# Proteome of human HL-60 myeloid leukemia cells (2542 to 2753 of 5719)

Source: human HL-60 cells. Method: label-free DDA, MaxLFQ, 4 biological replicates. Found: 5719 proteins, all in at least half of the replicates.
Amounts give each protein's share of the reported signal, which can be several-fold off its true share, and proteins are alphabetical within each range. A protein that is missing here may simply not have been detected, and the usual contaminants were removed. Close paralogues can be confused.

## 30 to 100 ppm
* ACAP2, Arf-GAP with coiled-coil, ANK repeat and PH domain-containing protein 2
* ACBD3, Golgi resident protein GCP60
* ACOX3, Peroxisomal acyl-coenzyme A oxidase 3
* ADA, Adenosine deaminase
* AGO2, Protein argonaute-2
* AKT1, RAC-alpha serine/threonine-protein kinase
* ALCAM, CD166 antigen
* ALG3, Dol-P-Man:Man(5)GlcNAc(2)-PP-Dol alpha-1,3-mannosyltransferase
* ANAPC7, Anaphase-promoting complex subunit 7
* ANKRD27, Ankyrin repeat domain-containing protein 27
* ARF6, ADP-ribosylation factor 6
* ARPC1A, Actin-related protein 2/3 complex subunit 1A
* ARSB, Arylsulfatase B
* ASF1B, Histone chaperone ASF1B
* BAG5, BAG family molecular chaperone regulator 5
* BMI1, Polycomb complex protein BMI-1
* BROX, BRO1 domain-containing protein BROX
* CALCOCO2, Calcium-binding and coiled-coil domain-containing protein 2
* CAMSAP1, Calmodulin-regulated spectrin-associated protein 1
* CASP1, Caspase-1
* CASP2, Caspase-2
* CBX1, Chromobox protein homolog 1
* CCDC134, Coiled-coil domain-containing protein 134
* CCDC6, Coiled-coil domain-containing protein 6
* CCDC86, Coiled-coil domain-containing protein 86
* CCNT1, Cyclin-T1
* CD82, CD82 antigen
* CD99, CD99 antigen
* CHD1, Chromodomain-helicase-DNA-binding protein 1
* CHMP7, Charged multivesicular body protein 7
* CHTF18, Chromosome transmission fidelity protein 18 homolog
* CHTOP, Chromatin target of PRMT1 protein
* CLTB, Clathrin light chain B
* COG2, Conserved oligomeric Golgi complex subunit 2
* COMMD4, COMM domain-containing protein 4
* COPS6, COP9 signalosome complex subunit 6
* CPNE2, Copine-2
* CRACR2A, EF-hand calcium-binding domain-containing protein 4B
* CRELD2, Protein disulfide isomerase CRELD2
* CSNK1A1/CSNK1A1L, Casein kinase I isoform alpha
* CTSA, Lysosomal protective protein
* CTSB, Cathepsin B
* CUL4B, Cullin-4B
* CUL5, Cullin-5
* CUTA, Protein CutA
* DAGLB, Diacylglycerol lipase-beta
* DCPS, m7GpppX diphosphatase
* DCUN1D1, DCN1-like protein 1
* DEGS1, Sphingolipid delta(4)-desaturase DES1
* DICER1, Endoribonuclease Dicer
* DIDO1, Death-inducer obliterator 1
* DIMT1, Dimethyladenosine transferase
* DNAJC13, DnaJ homolog subfamily C member 13
* DPF2, Zinc finger protein ubi-d4
* DPH5, Diphthine methyl ester synthase
* DRAP1, Dr1-associated corepressor
* DRG2, Developmentally-regulated GTP-binding protein 2
* DUSP23, Dual specificity protein phosphatase 23
* DYNLRB1, Dynein light chain roadblock-type 1
* EHD3, EH domain-containing protein 3
* EMC7, Endoplasmic reticulum membrane protein complex subunit 7
* EPS15L1, Epidermal growth factor receptor substrate 15-like 1
* ERAP1, Endoplasmic reticulum aminopeptidase 1
* ERLEC1, Endoplasmic reticulum lectin 1
* EXOSC6, Exosome complex component MTR3
* EXOSC7, Exosome complex component RRP42
* F10, Coagulation factor X
* FADD, FAS-associated death domain protein
* FAHD1, Oxaloacetate tautomerase FAHD1, mitochondrial
* FAM114A2, Protein FAM114A2
* FAM210A, Protein FAM210A
* FAM3C, Protein FAM3C
* FASTKD5, FAST kinase domain-containing protein 5, mitochondrial
* FIP1L1, Pre-mRNA 3'-end-processing factor FIP1
* FKBP15, FK506-binding protein 15
* GATAD2B, Transcriptional repressor p66-beta
* GHITM, Growth hormone-inducible transmembrane protein
* GID8, Glucose-induced degradation protein 8 homolog
* GIT1, ARF GTPase-activating protein GIT1
* GLYR1, Cytokine-like nuclear factor N-PAC
* GMPPA, Mannose-1-phosphate guanylyltransferase regulatory subunit alpha
* GNAQ, Guanine nucleotide-binding protein G(q) subunit alpha
* GPX4, Phospholipid hydroperoxide glutathione peroxidase GPX4
* H7C417, CRAL-TRIO domain-containing protein
* HABP2, Factor VII-activating protease
* HAGH, Hydroxyacylglutathione hydrolase, mitochondrial
* HARS2, Histidine--tRNA ligase, mitochondrial
* HAX1, HCLS1-associated protein X-1
* HDHD2, Haloacid dehalogenase-like hydrolase domain-containing protein 2
* HEATR3, HEAT repeat-containing protein 3
* INPPL1, Phosphatidylinositol 3,4,5-trisphosphate 5-phosphatase 2
* ISCU, Iron-sulfur cluster assembly enzyme ISCU
* ISOC2, Isochorismatase domain-containing protein 2
* IST1, IST1 homolog
* KRI1, Protein KRI1 homolog
* LAIR1, Leukocyte-associated immunoglobulin-like receptor 1
* LPXN, Leupaxin
* LSM12, Protein LSM12
* LUC7L, Putative RNA-binding protein Luc7-like 1
* LYN, Tyrosine-protein kinase Lyn
* MAP7D1, MAP7 domain-containing protein 1
* MECR, Enoyl-[acyl-carrier-protein] reductase, mitochondrial
* METTL3, N(6)-adenosine-methyltransferase catalytic subunit METTL3
* MKKS, Alternative protein MKKS
* MLH1, DNA mismatch repair protein Mlh1
* MPHOSPH10, U3 small nucleolar ribonucleoprotein protein MPP10
* MRC2, C-type mannose receptor 2
* MRPL16, Large ribosomal subunit protein uL16m
* MRPL28, Large ribosomal subunit protein bL28m
* MRPS11, Small ribosomal subunit protein uS11m
* MSRA, Mitochondrial peptide methionine sulfoxide reductase
* MSTO1, Protein misato homolog 1
* MT-ATP6, ATP synthase F(0) complex subunit a
* MT-ND4, NADH-ubiquinone oxidoreductase chain 4
* MT-ND5, NADH-ubiquinone oxidoreductase chain 5
* MYG1, MYG1 exonuclease
* NAA25, N-alpha-acetyltransferase 25, NatB auxiliary subunit
* NCEH1, Neutral cholesterol ester hydrolase 1
* NCOA5, Nuclear receptor coactivator 5
* NDC80, Kinetochore protein NDC80 homolog
* NDRG1, Protein NDRG1
* NGDN, Neuroguidin
* NGLY1, Peptide-N(4)-(N-acetyl-beta-glucosaminyl)asparagine amidase
* NME3, Nucleoside diphosphate kinase 3
* NTMT1, N-terminal Xaa-Pro-Lys N-methyltransferase 1
* NUFIP2, FMR1-interacting protein NUFIP2
* ORC4, Origin recognition complex subunit 4
* OTUD6B, Deubiquitinase OTUD6B
* PAF1, RNA polymerase II-associated factor 1 homolog
* PBXIP1, Pre-B-cell leukemia transcription factor-interacting protein 1
* PCID2, PCI domain-containing protein 2
* PCYT1A, Choline-phosphate cytidylyltransferase A
* PIK3R1, Phosphatidylinositol 3-kinase regulatory subunit alpha
* PIK3R4, Phosphoinositide 3-kinase regulatory subunit 4
* POLR3A, DNA-directed RNA polymerase III subunit RPC1
* PPIL4, Peptidyl-prolyl cis-trans isomerase-like 4
* PPP1CC, Serine/threonine-protein phosphatase PP1-gamma catalytic subunit
* PPP1R2/PPP1R2B, Protein phosphatase inhibitor 2
* PPP2R5D, Serine/threonine-protein phosphatase 2A 56 kDa regulatory subunit delta isoform
* PPP4R1, Serine/threonine-protein phosphatase 4 regulatory subunit 1
* PRAM1, PML-RARA-regulated adapter molecule 1
* PRKAG1, 5'-AMP-activated protein kinase subunit gamma-1
* PRMT3, Protein arginine N-methyltransferase 3
* PRPF38B, Pre-mRNA-splicing factor 38B
* PRPSAP2, Phosphoribosyl pyrophosphate synthase-associated protein 2
* PSMB10, Proteasome subunit beta type-10
* PTK2B, Protein-tyrosine kinase 2-beta
* QDPR, Dihydropteridine reductase
* QTRT1, Queuine tRNA-ribosyltransferase catalytic subunit 1
* RAB5A, Ras-related protein Rab-5A
* RANBP9, Ran-binding protein 9
* RBM22, Pre-mRNA-splicing factor RBM22
* RBM27, RNA-binding protein 27
* RCL1, RNA 3'-terminal phosphate cyclase-like protein
* RDH11, Retinol dehydrogenase 11
* RDX, Radixin
* REEP4, Receptor expression-enhancing protein 4
* REEP5, Receptor expression-enhancing protein 5
* REXO4, RNA exonuclease 4
* RNF126, E3 ubiquitin-protein ligase RNF126
* RNPS1, RNA-binding protein with serine-rich domain 1
* ROMO1, Reactive oxygen species modulator 1
* RPUSD4, Pseudouridylate synthase RPUSD4, mitochondrial
* RREB1, Ras-responsive element-binding protein 1
* RRP15, RRP15-like protein
* RRP8, Ribosomal RNA-processing protein 8
* RTN1, Reticulon-1
* SCAMP1, Secretory carrier-associated membrane protein 1
* SCO1, Protein SCO1 homolog, mitochondrial
* SETD3, Actin-histidine N-methyltransferase
* SFXN4, Sideroflexin-4
* SIPA1, Signal-induced proliferation-associated protein 1
* SKIC2, Superkiller complex protein 2
* SLC25A12, Electrogenic aspartate/glutamate antiporter SLC25A12, mitochondrial
* SLC27A4, Long-chain fatty acid transport protein 4
* SLC38A5, Sodium-coupled neutral amino acid transporter 5
* SLC4A1AP, Kanadaptin
* SMAP, Small acidic protein
* SMNDC1, Survival of motor neuron-related-splicing factor 30
* SNF8, Vacuolar-sorting protein SNF8
* SPEN, Msx2-interacting protein
* SPOUT1, 28S rRNA (uridine-N(3))-methyltransferase
* SRSF4, Serine/arginine-rich splicing factor 4
* SUN1, SUN domain-containing protein 1
* SYVN1, E3 ubiquitin-protein ligase synoviolin
* TBK1, Serine/threonine-protein kinase TBK1
* TEX264, Testis-expressed protein 264
* THOC7, THO complex subunit 7
* THUMPD3, tRNA (guanine(6)-N(2))-methyltransferase THUMP3
* TIMELESS, Protein timeless homolog
* TIMMDC1, Complex I assembly factor TIMMDC1, mitochondrial
* TMEM11, Transmembrane protein 11, mitochondrial
* TMEM30A, Cell cycle control protein 50A
* TRIR, Telomerase RNA component interacting RNase
* TSG101, Tumor susceptibility gene 101 protein
* TTF2, Transcription termination factor 2
* UAP1, UDP-N-acetylhexosamine pyrophosphorylase
* UBA3, NEDD8-activating enzyme E1 catalytic subunit
* UBE3A, Ubiquitin-protein ligase E3A
* UQCC1, Ubiquinol-cytochrome c reductase complex assembly factor 1
* USP19, Ubiquitin carboxyl-terminal hydrolase 19
* USP34, Ubiquitin carboxyl-terminal hydrolase 34
* USP47, Ubiquitin carboxyl-terminal hydrolase 47
* VAC14, Protein VAC14 homolog
* VMA21, Vacuolar ATPase assembly integral membrane protein VMA21
* WDR26, WD repeat-containing protein 26
* WDR33, pre-mRNA 3' end processing protein WDR33
* WDR46, WD repeat-containing protein 46
* YKT6, Synaptobrevin homolog YKT6
* ZC3HC1, Zinc finger C3HC-type protein 1
* ZCCHC8, Zinc finger CCHC domain-containing protein 8
* ZNF512, Zinc finger protein 512